## Proteome of untreated Escherichia coli Ec723 biofilms [1-250 of 2506]

Biofilms of the Escherichia coli isolate Ec723 were grown at 20 °C and then given a 24 h mock treatment without biocide. This strain serves as the parent for variants selected under the cationic triamine disinfectant TMN. Whole cells were scraped from the biofilm and lysed.

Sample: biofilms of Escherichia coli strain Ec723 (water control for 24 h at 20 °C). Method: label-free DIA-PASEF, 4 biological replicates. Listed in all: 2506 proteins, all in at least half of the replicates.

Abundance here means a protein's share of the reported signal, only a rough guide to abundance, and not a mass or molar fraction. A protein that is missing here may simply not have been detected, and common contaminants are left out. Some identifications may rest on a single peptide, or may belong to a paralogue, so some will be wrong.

| gene name | protein id | name | amount (%) | seen in |
| --- | --- | --- | --- | --- |
| ompA | P0A910 | Outer membrane protein A | 1.1 | 4/4 |
| osmY | P0AFH8 | Osmotically-inducible protein Y | 1 | 4/4 |
| hupA | P0ACF0 | DNA-binding protein HU-alpha | 0.99 | 4/4 |
| rpsP | P0A7T3 | Small ribosomal subunit protein bS16 | 0.88 | 3/4 |
| rplA | P0A7L0 | Large ribosomal subunit protein uL1 | 0.87 | 4/4 |
| rplQ | P0AG44 | Large ribosomal subunit protein bL17 | 0.85 | 4/4 |
| rplF | P0AG55 | Large ribosomal subunit protein uL6 | 0.83 | 4/4 |
| eno | P0A6P9 | Enolase | 0.82 | 4/4 |
| tufA/tufB | P0CE47 | Elongation factor Tu 1 | 0.65 | 4/4 |
| gapA | P0A9B2 | Glyceraldehyde-3-phosphate dehydrogenase A | 0.63 | 4/4 |
| atpD | P0ABB4 | ATP synthase subunit beta | 0.62 | 4/4 |
| pflB | P09373 | Formate acetyltransferase 1 | 0.6 | 4/4 |
| fusA | P0A6M8 | Elongation factor G | 0.6 | 4/4 |
| rplY | P68919 | Large ribosomal subunit protein bL25 | 0.6 | 4/4 |
| rplB | P60422 | Large ribosomal subunit protein uL2 | 0.59 | 4/4 |
| rpmD | P0AG51 | Large ribosomal subunit protein uL30 | 0.58 | 4/4 |
| rplC | P60438 | Large ribosomal subunit protein uL3 | 0.58 | 3/4 |
| rpsI | P0A7X3 | Small ribosomal subunit protein uS9 | 0.57 | 4/4 |
| hns | P0ACF8 | DNA-binding protein H-NS | 0.56 | 4/4 |
| cspA | P0A9X9 | Cold shock protein CspA | 0.55 | 3/4 |
| rpsE | P0A7W1 | Small ribosomal subunit protein uS5 | 0.55 | 4/4 |
| rpsD | P0A7V8 | Small ribosomal subunit protein uS4 | 0.54 | 4/4 |
| cspC | P0A9Y6 | Cold shock-like protein CspC | 0.54 | 4/4 |
| fliC | P04949 | Flagellin | 0.53 | 3/4 |
| cspE | P0A972 | Cold shock-like protein CspE | 0.53 | 4/4 |
| mdh | P61889 | Malate dehydrogenase | 0.53 | 4/4 |
| rpsR | P0A7T7 | Small ribosomal subunit protein bS18 | 0.5 | 3/4 |
| ndk | P0A763 | Nucleoside diphosphate kinase | 0.5 | 4/4 |
| rpsG | P02359 | Small ribosomal subunit protein uS7 | 0.49 | 4/4 |
| rpsB | P0A7V0 | Small ribosomal subunit protein uS2 | 0.49 | 4/4 |
| rplU | P0AG48 | Large ribosomal subunit protein bL21 | 0.47 | 4/4 |
| mglB | P0AEE5 | D-galactose/methyl-galactoside binding periplasmic protein MglB | 0.46 | 4/4 |
| skp | P0AEU7 | Chaperone protein Skp | 0.46 | 4/4 |
| rpsA | P0AG67 | Small ribosomal subunit protein bS1 | 0.45 | 4/4 |
| frr | P0A805 | Ribosome-recycling factor | 0.44 | 4/4 |
| rplL | P0A7K2 | Large ribosomal subunit protein bL12 | 0.44 | 4/4 |
| fbaA | P0AB71 | Fructose-bisphosphate aldolase class 2 | 0.44 | 4/4 |
| aspA | P0AC38 | Aspartate ammonia-lyase | 0.42 | 4/4 |
| sra | P68191 | Stationary-phase-induced ribosome-associated protein | 0.42 | 3/4 |
| rpsT | P0A7U7 | Small ribosomal subunit protein bS20 | 0.42 | 3/4 |
| rplX | P60624 | Large ribosomal subunit protein uL24 | 0.42 | 4/4 |
| tig | P0A850 | Trigger factor | 0.4 | 4/4 |
| groEL | P0A6F5 | Chaperonin GroEL | 0.39 | 4/4 |
| rpsF | P02358 | Small ribosomal subunit protein bS6 | 0.39 | 3/4 |
| rplE | P62399 | Large ribosomal subunit protein uL5 | 0.38 | 4/4 |
| atpA | P0ABB0 | ATP synthase subunit alpha | 0.38 | 4/4 |
| gpmA | P62707 | 2,3-bisphosphoglycerate-dependent phosphoglycerate mutase | 0.38 | 4/4 |
| purA | P0A7D4 | Adenylosuccinate synthetase | 0.38 | 4/4 |
| cspB | P36995 | Cold shock-like protein CspB | 0.37 | 4/4 |
| icd | P08200 | Isocitrate dehydrogenase [NADP] | 0.37 | 4/4 |
| rplJ | P0A7J3 | Large ribosomal subunit protein uL10 | 0.37 | 4/4 |
| pgk | P0A799 | Phosphoglycerate kinase | 0.35 | 4/4 |
| rpoB | P0A8V2 | DNA-directed RNA polymerase subunit beta | 0.35 | 4/4 |
| accB | P0ABD8 | Biotin carboxyl carrier protein of acetyl-CoA carboxylase | 0.35 | 3/4 |
| rpsK | P0A7R9 | Small ribosomal subunit protein uS11 | 0.35 | 3/4 |
| wrbA | P0A8G6 | NAD(P)H dehydrogenase (quinone) | 0.34 | 4/4 |
| ompX | P0A917 | Outer membrane protein X | 0.34 | 4/4 |
| adhE | P0A9Q7 | Bifunctional aldehyde-alcohol dehydrogenase AdhE | 0.34 | 4/4 |
| yjdN | P16681 | Protein YjdN | 0.34 | 4/4 |
| rpmB | P0A7M2 | Large ribosomal subunit protein bL28 | 0.33 | 4/4 |
| rplD | P60723 | Large ribosomal subunit protein uL4 | 0.33 | 4/4 |
| tsf | P0A6P1 | Elongation factor Ts | 0.32 | 4/4 |
| yahO | P75694 | Uncharacterized protein YahO | 0.32 | 3/4 |
| galU | P0AEP3 | UTP--glucose-1-phosphate uridylyltransferase | 0.32 | 4/4 |
| kbp | P0ADE6 | Potassium binding protein Kbp | 0.32 | 4/4 |
| sucC | P0A836 | Succinate--CoA ligase [ADP-forming] subunit beta | 0.31 | 4/4 |
| ompF | P02931 | Outer membrane porin F | 0.31 | 3/4 |
| ihfB | P0A6Y1 | Integration host factor subunit beta | 0.31 | 3/4 |
| tnaA | P0A853 | Tryptophanase | 0.3 | 4/4 |
| rplS | P0A7K6 | Large ribosomal subunit protein bL19 | 0.3 | 4/4 |
| rplI | P0A7R1 | Large ribosomal subunit protein bL9 | 0.3 | 4/4 |
| rpsU | P68679 | Small ribosomal subunit protein bS21 | 0.3 | 4/4 |
| rpsJ | P0A7R5 | Small ribosomal subunit protein uS10 | 0.28 | 4/4 |
| pnp | P05055 | Polyribonucleotide nucleotidyltransferase | 0.28 | 4/4 |
| aceE | P0AFG8 | Pyruvate dehydrogenase E1 component | 0.28 | 4/4 |
| rpsC | P0A7V3 | Small ribosomal subunit protein uS3 | 0.28 | 4/4 |
| rpoC | P0A8T7 | DNA-directed RNA polymerase subunit beta' | 0.28 | 4/4 |
| pepD | P15288 | Cytosol non-specific dipeptidase | 0.28 | 4/4 |
| aceA | P0A9G6 | Isocitrate lyase | 0.27 | 4/4 |
| adk | P69441 | Adenylate kinase | 0.27 | 4/4 |
| pykF | P0AD61 | Pyruvate kinase I | 0.27 | 4/4 |
| ihfA | P0A6X7 | Integration host factor subunit alpha | 0.27 | 4/4 |
| yjbJ | P68206 | UPF0337 protein YjbJ | 0.27 | 3/4 |
| gltI | P37902 | Glutamate/aspartate import solute-binding protein | 0.27 | 4/4 |
| rpsM | P0A7S9 | Small ribosomal subunit protein uS13 | 0.26 | 3/4 |
| dnaK | P0A6Y8 | Chaperone protein DnaK | 0.26 | 4/4 |
| talB | P0A870 | Transaldolase B | 0.26 | 4/4 |
| rbsB | P02925 | Ribose import binding protein RbsB | 0.26 | 4/4 |
| tpiA | P0A858 | Triosephosphate isomerase | 0.26 | 3/4 |
| upp | P0A8F0 | Uracil phosphoribosyltransferase | 0.25 | 4/4 |
| glyA | P0A825 | Serine hydroxymethyltransferase | 0.25 | 4/4 |
| gadA | P69908 | Glutamate decarboxylase alpha | 0.25 | 4/4 |
| rplK | P0A7J7 | Large ribosomal subunit protein uL11 | 0.25 | 4/4 |
| ompC | P06996 | Outer membrane porin C | 0.24 | 4/4 |
| rplM | P0AA10 | Large ribosomal subunit protein uL13 | 0.24 | 3/4 |
| oppA | P23843 | Periplasmic oligopeptide-binding protein OppA | 0.24 | 4/4 |
| gltA | P0ABH7 | Citrate synthase | 0.24 | 4/4 |
| ackA | P0A6A3 | Acetate kinase | 0.23 | 4/4 |
| rplO | P02413 | Large ribosomal subunit protein uL15 | 0.23 | 4/4 |
| rpmF | P0A7N4 | Large ribosomal subunit protein bL32 | 0.23 | 3/4 |
| ydcL | P64451 | Uncharacterized lipoprotein YdcL | 0.23 | 4/4 |
| aceF | P06959 | Dihydrolipoyllysine-residue acetyltransferase component of pyruvate dehydrogenase complex | 0.23 | 4/4 |
| crr | P69783 | PTS system glucose-specific EIIA component | 0.23 | 4/4 |
| ydcS | P76108 | Bifunctional polyhydroxybutyrate synthase / ABC transporter periplasmic binding protein | 0.23 | 4/4 |
| fabI | P0AEK4 | Enoyl-[acyl-carrier-protein] reductase [NADH] FabI | 0.22 | 4/4 |
| trxA | P0AA25 | Thioredoxin 1 | 0.22 | 4/4 |
| rplV | P61175 | Large ribosomal subunit protein uL22 | 0.22 | 4/4 |
| ptsI | P08839 | Phosphoenolpyruvate-protein phosphotransferase | 0.22 | 4/4 |
| efp | P0A6N4 | Elongation factor P | 0.22 | 4/4 |
| deaD | P0A9P6 | ATP-dependent RNA helicase DeaD | 0.22 | 4/4 |
| ahpC | P0AE08 | Alkyl hydroperoxide reductase C | 0.22 | 4/4 |
| purC | P0A7D7 | Phosphoribosylaminoimidazole-succinocarboxamide synthase | 0.21 | 4/4 |
| bipA | P0DTT0 | Large ribosomal subunit assembly factor BipA | 0.21 | 4/4 |
| rpsH | P0A7W7 | Small ribosomal subunit protein uS8 | 0.21 | 4/4 |
| sucD | P0AGE9 | Succinate--CoA ligase [ADP-forming] subunit alpha | 0.21 | 4/4 |
| pfkA | P0A796 | ATP-dependent 6-phosphofructokinase isozyme 1 | 0.21 | 4/4 |
| rpmA | P0A7L8 | Large ribosomal subunit protein bL27 | 0.2 | 4/4 |
| gadC | P63235 | Glutamate/gamma-aminobutyrate antiporter | 0.2 | 4/4 |
| rpoA | P0A7Z4 | DNA-directed RNA polymerase subunit alpha | 0.2 | 4/4 |
| fklB | P0A9L3 | FKBP-type 22 kDa peptidyl-prolyl cis-trans isomerase | 0.2 | 4/4 |
| cspG | P0A978 | Cold shock-like protein CspG | 0.19 | 3/4 |
| asnS | P0A8M0 | Asparagine--tRNA ligase | 0.19 | 4/4 |
| yebF | P33219 | Protein YebF | 0.19 | 4/4 |
| elaB | P0AEH5 | Protein ElaB | 0.19 | 3/4 |
| glnA | P0A9C5 | Glutamine synthetase | 0.19 | 4/4 |
| argT | P09551 | Lysine/arginine/ornithine-binding periplasmic protein | 0.19 | 4/4 |
| gpt | P0A9M5 | Xanthine-guanine phosphoribosyltransferase | 0.19 | 4/4 |
| fkpA | P45523 | FKBP-type peptidyl-prolyl cis-trans isomerase FkpA | 0.18 | 4/4 |
| thrS | P0A8M3 | Threonine--tRNA ligase | 0.18 | 3/4 |
| yeaG | P0ACY3 | Serine/threonine kinase YeaG | 0.18 | 4/4 |
| pta | P0A9M8 | Phosphate acetyltransferase | 0.18 | 4/4 |
| sucB | P0AFG6 | Dihydrolipoyllysine-residue succinyltransferase component of 2-oxoglutarate dehydrogenase complex | 0.18 | 4/4 |
| arcA | P0A9Q1 | Aerobic respiration control protein ArcA | 0.18 | 4/4 |
| hslU | P0A6H5 | ATP-dependent protease ATPase subunit HslU | 0.17 | 4/4 |
| yhbY | P0AGK4 | RNA-binding protein YhbY | 0.17 | 4/4 |
| luxS | P45578 | S-ribosylhomocysteine lyase | 0.17 | 4/4 |
| pykA | P21599 | Pyruvate kinase II | 0.17 | 4/4 |
| yihI | P0A8H6 | Der GTPase-activating protein YihI | 0.17 | 3/4 |
| yfiF | P0AGJ5 | Uncharacterized tRNA/rRNA methyltransferase YfiF | 0.17 | 4/4 |
| tolB | P0A855 | Tol-Pal system protein TolB | 0.17 | 4/4 |
| purD | P15640 | Phosphoribosylamine--glycine ligase | 0.17 | 4/4 |
| lpp | P69776 | Major outer membrane lipoprotein Lpp | 0.17 | 3/4 |
| prs | P0A717 | Ribose-phosphate pyrophosphokinase | 0.17 | 4/4 |
| tpx | P0A862 | Thiol peroxidase | 0.17 | 4/4 |
| astC | P77581 | Succinylornithine transaminase | 0.16 | 4/4 |
| dppA | P23847 | Dipeptide-binding protein | 0.16 | 4/4 |
| infB | P0A705 | Translation initiation factor IF-2 | 0.16 | 4/4 |
| glnB | P0A9Z1 | Nitrogen regulatory protein P-II 1 | 0.16 | 4/4 |
| rho | P0AG30 | Transcription termination factor Rho | 0.16 | 4/4 |
| aspC | P00509 | Aspartate aminotransferase | 0.15 | 4/4 |
| sspA | P0ACA3 | Stringent starvation protein A | 0.15 | 4/4 |
| rraA | P0A8R0 | Regulator of ribonuclease activity A | 0.15 | 3/4 |
| yfcZ | P0AD33 | UPF0381 protein YfcZ | 0.15 | 3/4 |
| acpP | P0A6A8 | Acyl carrier protein | 0.15 | 3/4 |
| cydA | P0ABJ9 | Cytochrome bd-I ubiquinol oxidase subunit 1 | 0.15 | 4/4 |
| yajC | P0ADZ7 | Sec translocon accessory complex subunit YajC | 0.15 | 4/4 |
| gnd | P00350 | 6-phosphogluconate dehydrogenase, decarboxylating | 0.15 | 4/4 |
| tcyJ | P0AEM9 | L-cystine-binding protein TcyJ | 0.15 | 4/4 |
| yiaF | P0ADK0 | Uncharacterized protein YiaF | 0.15 | 4/4 |
| accC | P24182 | Biotin carboxylase | 0.15 | 4/4 |
| malE | P0AEX9 | Maltose/maltodextrin-binding periplasmic protein | 0.14 | 4/4 |
| rplR | P0C018 | Large ribosomal subunit protein uL18 | 0.14 | 3/4 |
| cysK | P0ABK5 | Cysteine synthase A | 0.14 | 4/4 |
| infC | P0A707 | Translation initiation factor IF-3 | 0.14 | 4/4 |
| adhP | P39451 | Alcohol dehydrogenase, propanol-preferring | 0.14 | 4/4 |
| carA | P0A6F1 | Carbamoyl phosphate synthase small chain | 0.14 | 4/4 |
| uspG | P39177 | Universal stress protein UP12 | 0.14 | 3/4 |
| ppa | P0A7A9 | Inorganic pyrophosphatase | 0.14 | 4/4 |
| tdh | P07913 | L-threonine 3-dehydrogenase | 0.14 | 3/4 |
| rpsS | P0A7U3 | Small ribosomal subunit protein uS19 | 0.14 | 4/4 |
| groES | P0A6F9 | Co-chaperonin GroES | 0.13 | 4/4 |
| grxC | P0AC62 | Glutaredoxin 3 | 0.13 | 3/4 |
| yajQ | P0A8E7 | Nucleotide-binding protein YajQ | 0.13 | 3/4 |
| gabT | P22256 | 4-aminobutyrate aminotransferase GabT | 0.13 | 4/4 |
| lrp | P0ACJ0 | Leucine-responsive regulatory protein | 0.13 | 4/4 |
| eda | P0A955 | KHG/KDPG aldolase | 0.13 | 4/4 |
| pckA | P22259 | Phosphoenolpyruvate carboxykinase (ATP) | 0.13 | 4/4 |
| manX | P69797 | PTS system mannose-specific EIIAB component | 0.13 | 4/4 |
| ridA | P0AF93 | 2-iminobutanoate/2-iminopropanoate deaminase | 0.13 | 3/4 |
| ftsZ | P0A9A6 | Cell division protein FtsZ | 0.13 | 4/4 |
| lysS | P0A8N3 | Lysine--tRNA ligase | 0.13 | 4/4 |
| atpG | P0ABA6 | ATP synthase gamma chain | 0.13 | 4/4 |
| mreB | P0A9X4 | Cell shape-determining protein MreB | 0.13 | 4/4 |
| fruK | P0AEW9 | 1-phosphofructokinase | 0.13 | 3/4 |
| narZ | P19319 | Respiratory nitrate reductase 2 alpha chain | 0.13 | 4/4 |
| deoB | P0A6K6 | Phosphopentomutase | 0.13 | 4/4 |
| rpmG | P0A7N9 | Large ribosomal subunit protein bL33 | 0.13 | 3/4 |
| crl | P24251 | Sigma factor-binding protein Crl | 0.13 | 4/4 |
| ppiB | P23869 | Peptidyl-prolyl cis-trans isomerase B | 0.13 | 4/4 |
| ybgS | P0AAV6 | Uncharacterized protein YbgS | 0.13 | 3/4 |
| sdhA | P0AC41 | Succinate dehydrogenase flavoprotein subunit | 0.13 | 4/4 |
| kdsA | P0A715 | 2-dehydro-3-deoxyphosphooctonate aldolase | 0.13 | 4/4 |
| purH | P15639 | Bifunctional purine biosynthesis protein PurH | 0.13 | 4/4 |
| purF | P0AG16 | Amidophosphoribosyltransferase | 0.13 | 4/4 |
| sodB | P0AGD3 | Superoxide dismutase [Fe] | 0.12 | 4/4 |
| guaB | P0ADG7 | Inosine-5'-monophosphate dehydrogenase | 0.12 | 4/4 |
| ychF | P0ABU2 | Ribosome-binding ATPase YchF | 0.12 | 4/4 |
| manZ | P69805 | PTS system mannose-specific EIID component | 0.12 | 4/4 |
| ftsH | P0AAI3 | ATP-dependent zinc metalloprotease FtsH | 0.12 | 4/4 |
| fruA | P20966 | PTS system fructose-specific EIIB'BC component | 0.12 | 4/4 |
| pyrG | P0A7E5 | CTP synthase | 0.12 | 4/4 |
| kbl | P0AB77 | 2-amino-3-ketobutyrate coenzyme A ligase | 0.12 | 3/4 |
| nusA | P0AFF6 | Transcription termination/antitermination protein NusA | 0.12 | 4/4 |
| yccJ | P0AB14 | Uncharacterized protein YccJ | 0.12 | 4/4 |
| hflC | P0ABC3 | Modulator of FtsH protease HflC | 0.12 | 4/4 |
| yaeH | P62768 | UPF0325 protein YaeH | 0.12 | 4/4 |
| gpmI | P37689 | 2,3-bisphosphoglycerate-independent phosphoglycerate mutase | 0.12 | 4/4 |
| modA | P37329 | Molybdate-binding protein ModA | 0.12 | 4/4 |
| lon | P0A9M0 | Lon protease | 0.12 | 4/4 |
| yqjD | P64581 | Uncharacterized protein YqjD | 0.12 | 4/4 |
| yceI | P0A8X2 | Protein YceI | 0.11 | 3/4 |
| ssb | P0AGE0 | Single-stranded DNA-binding protein | 0.11 | 4/4 |
| ettA | P0A9W3 | Energy-dependent translational throttle protein EttA | 0.11 | 4/4 |
| bamC | P0A903 | Outer membrane protein assembly factor BamC | 0.11 | 4/4 |
| lpdA | P0A9P0 | Dihydrolipoyl dehydrogenase | 0.11 | 4/4 |
| csgG | P0AEA2 | Curli production assembly/transport component CsgG | 0.11 | 4/4 |
| uspF | P37903 | Universal stress protein F | 0.11 | 4/4 |
| ppnP | P0C037 | Pyrimidine/purine nucleoside phosphorylase | 0.11 | 3/4 |
| fruB | P69811 | Multiphosphoryl transfer protein | 0.11 | 4/4 |
| serA | P0A9T0 | D-3-phosphoglycerate dehydrogenase | 0.11 | 4/4 |
| udp | P12758 | Uridine phosphorylase | 0.11 | 4/4 |
| hfq | P0A6X3 | RNA-binding protein Hfq | 0.11 | 4/4 |
| metK | P0A817 | S-adenosylmethionine synthase | 0.11 | 4/4 |
| rpsO | P0ADZ4 | Small ribosomal subunit protein uS15 | 0.11 | 3/4 |
| gmhA | P63224 | Phosphoheptose isomerase | 0.11 | 3/4 |
| nfuA | P63020 | Fe/S biogenesis protein NfuA | 0.11 | 4/4 |
| crp | P0ACJ8 | DNA-binding transcriptional dual regulator CRP | 0.11 | 4/4 |
| dsbA | P0AEG4 | Thiol:disulfide interchange protein DsbA | 0.11 | 4/4 |
| rraB | P0AF90 | Regulator of ribonuclease activity B | 0.11 | 3/4 |
| ribB | P0A7J0 | 3,4-dihydroxy-2-butanone 4-phosphate synthase | 0.11 | 4/4 |
| fabF | P0AAI5 | 3-oxoacyl-[acyl-carrier-protein] synthase 2 | 0.11 | 3/4 |
| acs | P27550 | Acetyl-coenzyme A synthetase | 0.11 | 4/4 |
| carB | P00968 | Carbamoyl phosphate synthase large chain | 0.11 | 4/4 |
| sdhB | P07014 | Succinate dehydrogenase iron-sulfur subunit | 0.11 | 4/4 |
| purM | P08178 | Phosphoribosylformylglycinamidine cyclo-ligase | 0.11 | 4/4 |
| narY | P19318 | Respiratory nitrate reductase 2 beta chain | 0.11 | 4/4 |
| ydgH | P76177 | Protein YdgH | 0.1 | 4/4 |
| glnH | P0AEQ3 | Glutamine-binding periplasmic protein | 0.1 | 4/4 |
| yahK | P75691 | Aldehyde reductase YahK | 0.1 | 4/4 |
| clpB | P63284 | Chaperone protein ClpB | 0.1 | 4/4 |
| proS | P16659 | Proline--tRNA ligase | 0.1 | 4/4 |
| sucA | P0AFG3 | 2-oxoglutarate dehydrogenase E1 component | 0.1 | 4/4 |
| hldD | P67910 | ADP-L-glycero-D-manno-heptose-6-epimerase | 0.1 | 4/4 |
| talA | P0A867 | Transaldolase A | 0.1 | 4/4 |
| gstB | P0ACA7 | Glutathione S-transferase GstB | 0.1 | 4/4 |
| fabH | P0A6R0 | Beta-ketoacyl-[acyl-carrier-protein] synthase III | 0.1 | 4/4 |
| katE | P21179 | Catalase HPII | 0.1 | 4/4 |
| aroK | P0A6D7 | Shikimate kinase 1 | 0.099 | 4/4 |
| lpxA | P0A722 | Acyl-[acyl-carrier-protein]--UDP-N-acetylglucosamine O-acyltransferase | 0.099 | 4/4 |
| acnB | P36683 | Aconitate hydratase B | 0.099 | 4/4 |

OmpA, the stress-inducible periplasmic protein OsmY, HU, enolase and ribosomal proteins lead the list. Flagellin FliC is among the most abundant proteins, so these biofilm cells still make flagella. Cold-shock proteins rank high, consistent with culture at 20 °C.